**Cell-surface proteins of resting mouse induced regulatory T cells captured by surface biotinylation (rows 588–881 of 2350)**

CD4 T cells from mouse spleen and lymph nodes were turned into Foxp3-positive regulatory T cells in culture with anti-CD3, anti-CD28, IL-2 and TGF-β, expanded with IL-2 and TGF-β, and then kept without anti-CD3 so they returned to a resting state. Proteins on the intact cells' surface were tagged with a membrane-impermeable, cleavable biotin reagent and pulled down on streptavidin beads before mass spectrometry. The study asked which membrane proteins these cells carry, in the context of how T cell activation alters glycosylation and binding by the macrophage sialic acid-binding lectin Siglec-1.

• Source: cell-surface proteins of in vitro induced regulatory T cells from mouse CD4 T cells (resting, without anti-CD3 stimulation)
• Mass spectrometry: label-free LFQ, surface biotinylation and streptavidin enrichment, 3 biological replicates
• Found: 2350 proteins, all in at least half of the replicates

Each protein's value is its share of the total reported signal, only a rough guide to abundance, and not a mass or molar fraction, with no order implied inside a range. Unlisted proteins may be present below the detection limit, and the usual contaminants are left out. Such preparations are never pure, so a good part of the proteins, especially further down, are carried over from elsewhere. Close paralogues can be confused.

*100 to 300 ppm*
• Abce1, ATP-binding cassette sub-family E member 1; usual location: cytoplasm and mitochondrion
• Abcf2, ATP-binding cassette sub-family F member 2
• Abhd12, Lysophosphatidylserine lipase ABHD12; usual location: endoplasmic reticulum and mitochondrion
• Acadl, Long-chain specific acyl-CoA dehydrogenase, mitochondrial; usual location: mitochondrion
• Acap1, Arf-GAP with coiled-coil, ANK repeat and PH domain-containing protein 1; usual location: recycling endosome membrane
• Acot7, Cytosolic acyl coenzyme A thioester hydrolase; usual location: cytoplasm and cytosol
• Actr1a, Alpha-centractin; usual location: cytoplasm and cytoskeleton
• Adam17, Disintegrin and metalloproteinase domain-containing protein 17; usual location: cell membrane and secreted
• Add1, Alpha-adducin; usual location: cytoplasm and cytoskeleton
• Adrm1, Proteasomal ubiquitin receptor ADRM1; usual location: cytoplasm and nucleus
• Ahcyl2/Ahcyl1, Putative adenosylhomocysteinase 3; usual location: cytoplasm and microsome
• Aimp2, Aminoacyl tRNA synthase complex-interacting multifunctional protein 2; usual location: cytoplasm and cytosol
• Akap8l, A-kinase anchor protein 8-like; usual location: nucleus and pml body
• Aldh18a1, Delta-1-pyrroline-5-carboxylate synthase; usual location: mitochondrion
• Ankrd17, Ankyrin repeat domain-containing protein 17; usual location: cytoplasm and nucleus
• Ano6, Anoctamin-6; usual location: cell membrane
• Arf4, ADP-ribosylation factor 4; usual location: Golgi and membrane
• Arhgef6, Rho guanine nucleotide exchange factor 6; usual location: cell projection and lamellipodium
• Arl1, ADP-ribosylation factor-like protein 1; usual location: Golgi and membrane
• Arpc5, Actin-related protein 2/3 complex subunit 5; usual location: cytoplasm and cytoskeleton
• Atic, Bifunctional purine biosynthesis protein ATIC; usual location: cytoplasm and cytosol
• Atl3, Atlastin-3; usual location: endoplasmic reticulum
• Atp2a3, Sarcoplasmic/endoplasmic reticulum calcium ATPase 3; usual location: endoplasmic reticulum and sarcoplasmic reticulum membrane
• Atp5f1d, ATP synthase F(1) complex subunit delta, mitochondrial; usual location: mitochondrion
• Bcam, Basal cell adhesion molecule; usual location: cell membrane
• Bin2, Bridging integrator 2; usual location: cytoplasm and cell projection
• Brix1, Ribosome biogenesis protein BRX1 homolog; usual location: nucleus and nucleolus
• Calu, Calumenin
• Capn1, Calpain-1 catalytic subunit; usual location: cytoplasm and cell membrane
• Casp8, Caspase-8; usual location: cytoplasm and nucleus
• Cast, Calpastatin
• Cat, Catalase; usual location: peroxisome
• Cct4, T-complex protein 1 subunit delta; usual location: cytoplasm and melanosome
• Cd244, Natural killer cell receptor 2B4; usual location: membrane and cell membrane
• Cd84, SLAM family member 5; usual location: cell membrane
• Cdc37, Hsp90 co-chaperone Cdc37; usual location: cytoplasm
• Cdipt, CDP-diacylglycerol--inositol 3-phosphatidyltransferase; usual location: endoplasmic reticulum and cell membrane
• Cds2, Phosphatidate cytidylyltransferase 2; usual location: endoplasmic reticulum
• Chchd3, MICOS complex subunit Mic19; usual location: mitochondrion and cytoplasm
• Chd3, Chromodomain helicase DNA binding protein 3
• Cherp, Calcium homeostasis endoplasmic reticulum protein; usual location: cytoplasm and perinuclear region
• Cmas, N-acylneuraminate cytidylyltransferase; usual location: nucleus
• Cnpy2, Protein canopy homolog 2; usual location: endoplasmic reticulum
• Copa, Coatomer subunit alpha; usual location: cytoplasm and Golgi
• Coro1c, Coronin-1C; usual location: cell membrane and cell projection
• Cox5a, Cytochrome c oxidase subunit 5A, mitochondrial; usual location: mitochondrion
• Cox6b1, Cytochrome c oxidase subunit 6B1; usual location: mitochondrion
• Cpox, Oxygen-dependent coproporphyrinogen-III oxidase, mitochondrial; usual location: mitochondrion
• Cpsf6, Cleavage and polyadenylation specificity factor subunit 6; usual location: nucleus and nucleoplasm
• Creb1/Crem, Cyclic AMP-responsive element-binding protein 1; usual location: nucleus
• Cs, Citrate synthase, mitochondrial; usual location: mitochondrion
• Cstf1, Cleavage stimulation factor subunit 1; usual location: nucleus
• Cyb5r3, NADH-cytochrome b5 reductase 3; usual location: endoplasmic reticulum and mitochondrion
• Cyrib, CYFIP-related Rac1 interactor B; usual location: membrane and mitochondrion
• Cyth1, Cytohesin-1; usual location: cell membrane and cytoplasm
• Dazap1, DAZ-associated protein 1; usual location: cytoplasm and nucleus
• Dbnl, Drebrin-like protein; usual location: cytoplasm and cytoskeleton
• Ddost, Dolichyl-diphosphooligosaccharide--protein glycosyltransferase 48 kDa subunit; usual location: endoplasmic reticulum
• Ddx3y, ATP-dependent RNA helicase DDX3Y; usual location: cytoplasm and nucleus
• Ddx46, Probable ATP-dependent RNA helicase DDX46; usual location: nucleus and cajal body
• Ddx6, Probable ATP-dependent RNA helicase DDX6; usual location: cytoplasm and p-body
• Dkc1, H/ACA ribonucleoprotein complex subunit DKC1; usual location: nucleus and nucleolus
• Dld, Dihydrolipoyl dehydrogenase, mitochondrial; usual location: mitochondrion and nucleus
• Dnajb11, DnaJ homolog subfamily B member 11; usual location: endoplasmic reticulum
• Dnajc9, DnaJ homolog subfamily C member 9; usual location: nucleus and cytoplasm
• Dstn, Destrin
• Dync1h1, Cytoplasmic dynein 1 heavy chain 1; usual location: cytoplasm and cytoskeleton
• Dynll1, Dynein light chain 1, cytoplasmic; usual location: cytoplasm and cytoskeleton
• Echs1, Enoyl-CoA hydratase, mitochondrial; usual location: mitochondrion
• Eci1, Enoyl-CoA delta isomerase 1, mitochondrial; usual location: mitochondrion
• Eftud2, 116 kDa U5 small nuclear ribonucleoprotein component; usual location: nucleus
• Eif2s1, Eukaryotic translation initiation factor 2 subunit 1; usual location: cytoplasm and stress granule
• Eif2s2, Eukaryotic translation initiation factor 2 subunit 2; usual location: cytoplasm and cytosol
• Eif3c, Eukaryotic translation initiation factor 3 subunit C; usual location: cytoplasm
• Eif3d, Eukaryotic translation initiation factor 3 subunit D; usual location: cytoplasm
• Eif4b, Eukaryotic translation initiation factor 4B
• Endod1, Endonuclease domain-containing 1 protein; usual location: secreted
• Erap1, Endoplasmic reticulum aminopeptidase 1; usual location: endoplasmic reticulum
• Ero1a, ERO1-like protein alpha; usual location: endoplasmic reticulum and Golgi
• Erp29, Endoplasmic reticulum resident protein 29; usual location: endoplasmic reticulum and melanosome
• Erp44, Endoplasmic reticulum resident protein 44; usual location: endoplasmic reticulum
• Esyt2, Extended synaptotagmin-2; usual location: cell membrane and endoplasmic reticulum
• Etfa, Electron transfer flavoprotein subunit alpha, mitochondrial; usual location: mitochondrion
• Ezr, Ezrin; usual location: apical cell membrane and cell projection
• Fabp5, Fatty acid-binding protein 5; usual location: cytoplasm and nucleus
• Farsa, Phenylalanine--tRNA ligase alpha subunit; usual location: cytoplasm
• Fas, Tumor necrosis factor receptor superfamily member 6; usual location: cell membrane and membrane raft
• Fundc2, FUN14 domain-containing protein 2; usual location: mitochondrion and nucleus
• Fyb1, FYN-binding protein 1; usual location: cytoplasm and nucleus
• Fyn, Tyrosine-protein kinase Fyn; usual location: cytoplasm and nucleus
• Galk1, Galactokinase
• Gatad2b, Transcriptional repressor p66-beta; usual location: nucleus and chromosome
• Gmps, GMP synthase [glutamine-hydrolyzing]; usual location: cytoplasm and cytosol
• Gna13, Guanine nucleotide-binding protein subunit alpha-13; usual location: membrane and melanosome
• Gnl3, Guanine nucleotide-binding protein-like 3; usual location: nucleus and nucleolus
• Gpi, Glucose-6-phosphate isomerase; usual location: cytoplasm and secreted
• Gpr68, G-protein coupled receptor 68; usual location: cell membrane
• Gstp1/Gstp2, Glutathione S-transferase P 1; usual location: cytoplasm and mitochondrion
• Gtpbp1, GTP-binding protein 1; usual location: cytoplasm
• Gtpbp4, GTP-binding protein 4; usual location: nucleus and nucleolus
• H2-Ab1, H-2 class II histocompatibility antigen, A beta chain; usual location: membrane
• H2-Q7/H2-Q9, H-2 class I histocompatibility antigen, Q7 alpha chain; usual location: membrane
• Hk1, Hexokinase-1; usual location: mitochondrion and cytoplasm
• Hmgn5, High mobility group nucleosome-binding domain-containing protein 5; usual location: nucleus
• Hsd17b12, Very-long-chain 3-oxoacyl-CoA reductase; usual location: endoplasmic reticulum
• Hspa4, Heat shock 70 kDa protein 4; usual location: cytoplasm
• Hsph1, Heat shock protein 105 kDa; usual location: cytoplasm and nucleus
• Hyou1, Hypoxia up-regulated protein 1; usual location: endoplasmic reticulum
• Iars1, Isoleucine--tRNA ligase, cytoplasmic; usual location: cytoplasm and cytosol
• Icam2, Intercellular adhesion molecule 2; usual location: membrane and cell projection
• Icos, Inducible T-cell costimulator; usual location: cell membrane
• Il3ra, Interleukin-3 receptor subunit alpha; usual location: cell membrane and endomembrane system
• Impa2, Inositol monophosphatase 2; usual location: cytoplasm
• Inpp5d, Phosphatidylinositol 3,4,5-trisphosphate 5-phosphatase 1; usual location: cytoplasm and cell membrane
• Irgm1, Immunity-related GTPase family M protein 1; usual location: Golgi and cell membrane
• Itgav, Integrin alpha-V; usual location: cell membrane and cell junction
• Itpr2, Inositol 1,4,5-trisphosphate-gated calcium channel ITPR2; usual location: endoplasmic reticulum and cytoplasmic vesicle
• Kars1, Lysine--tRNA ligase; usual location: cytoplasm and cytosol
• Kbtbd11, Kelch repeat and BTB domain-containing protein 11
• Kpna4, Importin subunit alpha-3; usual location: cytoplasm and nucleus
• Kras, GTPase KRas; usual location: cell membrane and endomembrane system
• Larp7, La-related protein 7; usual location: nucleus and nucleoplasm
• Lars1, Leucine--tRNA ligase, cytoplasmic; usual location: cytoplasm
• Lasp1, LIM and SH3 domain protein 1; usual location: cytoplasm and cell cortex
• Limd2, LIM domain-containing protein 2; usual location: cytoplasm and nucleus
• Lman2, Vesicular integral-membrane protein VIP36; usual location: Golgi
• Lta4h, Leukotriene A-4 hydrolase; usual location: cytoplasm
• Lxn, Latexin; usual location: cytoplasm
• Map4, Microtubule-associated protein 4; usual location: cytoplasm and cytoskeleton
• Mark2, Serine/threonine-protein kinase MARK2; usual location: cell membrane and lateral cell membrane
• Matr3, Matrin-3; usual location: nucleus
• Mcm2, DNA replication licensing factor MCM2; usual location: nucleus and chromosome
• Mdn1, Midasin
• Metap2, Methionine aminopeptidase 2; usual location: cytoplasm
• Micu2, Calcium uptake protein 2, mitochondrial; usual location: mitochondrion
• Mob1a/Mob1b, MOB kinase activator 1A
• Mpp1, 55 kDa erythrocyte membrane protein; usual location: cell membrane and cell projection
• Mrpl37, Large ribosomal subunit protein mL37; usual location: mitochondrion
• Mrps35, Small ribosomal subunit protein mS35; usual location: mitochondrion
• Mtap, S-methyl-5'-thioadenosine phosphorylase; usual location: cytoplasm and nucleus
• Mtrex, Exosome RNA helicase MTR4; usual location: nucleus and nucleoplasm
• Myl12b, Myosin regulatory light chain 12B
• Naca, Nascent polypeptide-associated complex subunit alpha, muscle-specific form; usual location: cytoplasm and nucleus
• Nampt, Nicotinamide phosphoribosyltransferase; usual location: nucleus and cytoplasm
• Nans, N-acetylneuraminate-9-phosphate synthase; usual location: cytoplasm
• Nat10, RNA cytidine acetyltransferase; usual location: nucleus and nucleolus
• Nbeal2, Neurobeachin-like protein 2; usual location: endoplasmic reticulum
• Ncaph, Condensin complex subunit 2; usual location: nucleus and cytoplasm
• Nckap1l, Nck-associated protein 1-like; usual location: membrane and cytoplasm
• Ndufs7, NADH dehydrogenase [ubiquinone] iron-sulfur protein 7, mitochondrial; usual location: mitochondrion
• Nfkb1, Nuclear factor NF-kappa-B p105 subunit; usual location: cytoplasm and nucleus
• Nme1, Nucleoside diphosphate kinase A; usual location: cytoplasm and nucleus
• Nom1, Nucleolar MIF4G domain-containing protein 1; usual location: nucleus and nucleolus
• Npm3, Nucleoplasmin-3; usual location: nucleus and nucleolus
• Nup153, Nuclear pore complex protein Nup153; usual location: nucleus and nuclear pore complex
• Nup155, Nuclear pore complex protein Nup155; usual location: nucleus and nuclear pore complex
• Nup205, Nucleoporin 205
• Nup210, Nuclear pore membrane glycoprotein 210; usual location: nucleus and nuclear pore complex
• Nup85, Nuclear pore complex protein Nup85; usual location: nucleus and nuclear pore complex
• P2rx7, P2X purinoceptor 7; usual location: cell membrane
• Pabpn1, Polyadenylate-binding protein 2; usual location: cytoplasm and nucleus
• Padi2, Protein-arginine deiminase type-2; usual location: cytoplasm
• Park7, Parkinson disease protein 7 homolog; usual location: cell membrane and cytoplasm
• Pbrm1, Protein polybromo-1; usual location: nucleus
• Pdcd1, Programmed cell death protein 1; usual location: cell membrane
• Pdcd11, Protein RRP5 homolog; usual location: nucleus and nucleolus
• Pdcd6ip, Programmed cell death 6-interacting protein; usual location: cytoplasm and cytosol
• Pdgfrb, Platelet-derived growth factor receptor beta; usual location: cell membrane and cytoplasmic vesicle
• Pdhb, Pyruvate dehydrogenase E1 component subunit beta, mitochondrial; usual location: mitochondrion
• Pds5b, Sister chromatid cohesion protein PDS5 homolog B; usual location: nucleus
• Pik3cd, Phosphatidylinositol 4,5-bisphosphate 3-kinase catalytic subunit delta isoform; usual location: cytoplasm
• Pip4k2b, Phosphatidylinositol 5-phosphate 4-kinase type-2 beta; usual location: endoplasmic reticulum and cell membrane
• Pnp, Purine nucleoside phosphorylase; usual location: cytoplasm
• Polr2b, DNA-directed RNA polymerase II subunit RPB2; usual location: nucleus
• Ppa1, Inorganic pyrophosphatase; usual location: cytoplasm
• Ppp1ca, Serine/threonine-protein phosphatase PP1-alpha catalytic subunit; usual location: cytoplasm and nucleus
• Ppp6r1, Serine/threonine-protein phosphatase 6 regulatory subunit 1; usual location: cytoplasm
• Prdx3, Thioredoxin-dependent peroxide reductase, mitochondrial; usual location: mitochondrion and cytoplasm
• Prkca, Protein kinase C alpha type; usual location: cytoplasm and cell membrane
• Prkcq, Protein kinase C theta type; usual location: cytoplasm and cell membrane
• Prkd2, Serine/threonine-protein kinase D2; usual location: cytoplasm and cell membrane
• Prp4k, Serine/threonine-protein kinase PRP4 homolog; usual location: nucleus and chromosome
• Prpf4, U4/U6 small nuclear ribonucleoprotein Prp4; usual location: nucleus
• Prpf40a, Pre-mRNA-processing factor 40 homolog A; usual location: nucleus
• Prps1, Ribose-phosphate pyrophosphokinase 1
• Psip1, PC4 and SFRS1-interacting protein; usual location: nucleus
• Psmb2, Proteasome subunit beta type-2; usual location: cytoplasm and nucleus
• Psmb3, Proteasome subunit beta type-3; usual location: cytoplasm and nucleus
• Psmc2, 26S proteasome regulatory subunit 7; usual location: cytoplasm
• Psmc3, 26S proteasome regulatory subunit 6A; usual location: cytoplasm and nucleus
• Psmc4, 26S proteasome regulatory subunit 6B; usual location: cytoplasm and nucleus
• Psmc6, 26S proteasome regulatory subunit 10B; usual location: cytoplasm and nucleus
• Psmd2, 26S proteasome non-ATPase regulatory subunit 2
• Psmd3, 26S proteasome non-ATPase regulatory subunit 3
• Pura, Transcriptional activator protein Pur-alpha; usual location: nucleus
• Pvr, Poliovirus receptor
• Pygb, Glycogen phosphorylase, brain form
• Qars1, Glutamine--tRNA ligase; usual location: cytoplasm and cytosol
• Rab10, Ras-related protein Rab-10; usual location: cytoplasmic vesicle membrane and Golgi
• Rab14, Ras-related protein Rab-14; usual location: recycling endosome and early endosome membrane
• Rab18, Ras-related protein Rab-18; usual location: endoplasmic reticulum and Golgi
• Rab35, Ras-related protein Rab-35; usual location: cell membrane and membrane
• Rangap1, Ran GTPase-activating protein 1; usual location: cytoplasm and nucleus
• Rbm39, RNA-binding protein 39; usual location: nucleus
• Rcsd1, CapZ-interacting protein
• Rfc1, Replication factor C subunit 1; usual location: nucleus
• Rnmt, mRNA cap guanine-N(7) methyltransferase; usual location: nucleus
• Rpa1, Replication protein A 70 kDa DNA-binding subunit; usual location: nucleus and pml body
• Rpl27, Large ribosomal subunit protein eL27; usual location: cytoplasm and cytosol
• Rpl31, Large ribosomal subunit protein eL31; usual location: cytoplasm
• Rps6ka3, Ribosomal protein S6 kinase alpha-3; usual location: nucleus and cytoplasm
• Rpsa, Small ribosomal subunit protein uS2; usual location: cell membrane and cytoplasm
• Rrp12, RRP12-like protein; usual location: nucleus and nucleolus
• Rsbn1, Lysine-specific demethylase 9; usual location: nucleus
• Rtcb, RNA-splicing ligase RtcB homolog; usual location: nucleus and cytoplasm
• Runx1, Runt-related transcription factor 1; usual location: nucleus
• Ruvbl1, RuvB-like 1; usual location: nucleus and nucleoplasm
• Sash3, SAM and SH3 domain-containing protein 3
• Sbf1, Myotubularin-related protein 5; usual location: cytoplasm and perinuclear region
• Sdhb, Succinate dehydrogenase [ubiquinone] iron-sulfur subunit, mitochondrial; usual location: mitochondrion
• Sec16a, Protein transport protein Sec16A; usual location: endoplasmic reticulum and Golgi
• Sell, L-selectin; usual location: cell membrane
• Sema4a, Semaphorin-4A; usual location: cell membrane
• Septin11, Septin-11; usual location: cytoplasm and cytoskeleton
• Serpinb6, Serpin B6; usual location: cytoplasm
• Sf3a1, Splicing factor 3A subunit 1; usual location: nucleus
• Sh2d1a, SH2 domain-containing protein 1A; usual location: cytoplasm
• Shmt2, Serine hydroxymethyltransferase, mitochondrial; usual location: mitochondrion and cytoplasm
• Skap1, Src kinase-associated phosphoprotein 1; usual location: cytoplasm and nucleus
• Slamf6, SLAM family member 6; usual location: cell membrane
• Slc25a11, Mitochondrial 2-oxoglutarate/malate carrier protein; usual location: mitochondrion
• Slc29a1, Equilibrative nucleoside transporter 1; usual location: basolateral cell membrane and apical cell membrane
• Slc44a1, Choline transporter-like protein 1; usual location: cell membrane and mitochondrion
• Slc7a1, High affinity cationic amino acid transporter 1; usual location: cell membrane
• Slc7a6, Y+L amino acid transporter 2; usual location: cell membrane
• Slc9a1, Sodium/hydrogen exchanger 1; usual location: cell membrane and basolateral cell membrane
• Smarca5, SWI/SNF-related matrix-associated actin-dependent regulator of chromatin subfamily A member 5; usual location: nucleus and chromosome
• Smarcc1, SWI/SNF complex subunit SMARCC1; usual location: nucleus and cytoplasm
• Smc2, Structural maintenance of chromosomes protein 2; usual location: nucleus and cytoplasm
• Smc4, Structural maintenance of chromosomes protein 4; usual location: nucleus and cytoplasm
• Smn1, Survival motor neuron protein; usual location: nucleus and gem
• Snd1, Staphylococcal nuclease domain-containing protein 1; usual location: cytoplasm and nucleus
• Snrnp70, U1 small nuclear ribonucleoprotein 70 kDa; usual location: nucleus and nucleoplasm
• Snrpd2, Small nuclear ribonucleoprotein Sm D2; usual location: cytoplasm and cytosol
• Snx2, Sorting nexin-2; usual location: early endosome membrane and cell projection
• Sod2, Superoxide dismutase [Mn], mitochondrial; usual location: mitochondrion
• Spcs2, Signal peptidase complex subunit 2; usual location: endoplasmic reticulum
• Sptbn1, Spectrin beta chain, non-erythrocytic 1; usual location: cytoplasm and cytoskeleton
• Srbd1, S1 RNA-binding domain-containing protein 1
• Sri, Sorcin; usual location: cytoplasm and sarcoplasmic reticulum membrane
• Srp9, Signal recognition particle 9 kDa protein; usual location: cytoplasm
• Srrm1, Serine/arginine repetitive matrix protein 1; usual location: nucleus
• Srrm2, Serine/arginine repetitive matrix protein 2; usual location: nucleus
• Srrt, Serrate RNA effector molecule homolog; usual location: nucleus and nucleoplasm
• Srsf1, Serine/arginine-rich splicing factor 1; usual location: cytoplasm and nucleus
• St14, Suppressor of tumorigenicity 14 protein homolog; usual location: membrane
• Stk10, Serine/threonine-protein kinase 10; usual location: cell membrane
• Stk4, Serine/threonine-protein kinase 4; usual location: cytoplasm and nucleus
• Stmn1/Stmn2, Stathmin; usual location: cytoplasm and cytoskeleton
• Sumo2/Sumo3, Small ubiquitin-related modifier 2; usual location: nucleus and pml body
• Sun2, SUN domain-containing protein 2; usual location: nucleus and endosome membrane
• Supt5h, Transcription elongation factor SPT5; usual location: nucleus
• Syne3, Nesprin-3; usual location: nucleus and rough endoplasmic reticulum
• Tagln2, Transgelin-2
• Timm50, Mitochondrial import inner membrane translocase subunit TIM50; usual location: mitochondrion
• Tlr2, Toll-like receptor 2; usual location: cell membrane and cytoplasmic vesicle
• Tm9sf3, Transmembrane 9 superfamily member 3; usual location: membrane
• Tmed2, Transmembrane emp24 domain-containing protein 2; usual location: cytoplasmic vesicle membrane and cytoplasmic vesicle
• Tmem154, Transmembrane protein 154; usual location: membrane
• Tmem30a, Cell cycle control protein 50A; usual location: membrane and cell membrane
• Tnfrsf14, Tumor necrosis factor receptor superfamily member 14; usual location: cell membrane
• Tnfrsf4, Tumor necrosis factor receptor superfamily member 4; usual location: membrane
• Tnpo1, Transportin-1; usual location: cytoplasm and nucleus
• Top1, DNA topoisomerase 1; usual location: nucleus and nucleolus
• Tor1aip1, Torsin-1A-interacting protein 1; usual location: nucleus
• Tpp2, Tripeptidyl-peptidase 2; usual location: cytoplasm and nucleus
• Trim14, Tripartite motif-containing protein 14; usual location: mitochondrion and cytoplasmic vesicle
• Trip12, E3 ubiquitin-protein ligase TRIP12; usual location: nucleus and nucleoplasm
• Trpv2, Transient receptor potential cation channel subfamily V member 2; usual location: cell membrane and cytoplasm
• Tuba1c, Tubulin alpha-1C chain; usual location: cytoplasm and cytoskeleton
• Tubg1/Tubg2, Tubulin gamma-1 chain; usual location: cytoplasm and cytoskeleton
• U2af1/U2af1l4, Splicing factor U2AF 35 kDa subunit; usual location: nucleus
• U2af2, Splicing factor U2AF 65 kDa subunit; usual location: nucleus
• Ube2l3, Ubiquitin-conjugating enzyme E2 L3; usual location: nucleus and cytoplasm
• Ube2v1/Ube2v2, Ubiquitin-conjugating enzyme E2 variant 1; usual location: nucleus
• Usp5, Ubiquitin carboxyl-terminal hydrolase 5; usual location: cytoplasm and stress granule
• Utp20, Small subunit processome component 20 homolog; usual location: nucleus and nucleolus
• Xpo1, Exportin-1; usual location: cytoplasm and nucleus
• Ywhab, 14-3-3 protein beta/alpha; usual location: cytoplasm and melanosome
• Ywhae, 14-3-3 protein epsilon; usual location: nucleus and cytoplasm
• Zap70, Tyrosine-protein kinase ZAP-70; usual location: cytoplasm and cell membrane
• Zcchc8, Zinc finger CCHC domain-containing protein 8; usual location: nucleus and nucleoplasm
• Znf207, BUB3-interacting and GLEBS motif-containing protein ZNF207; usual location: nucleus and chromosome
• Znf512, Zinc finger protein 512; usual location: nucleus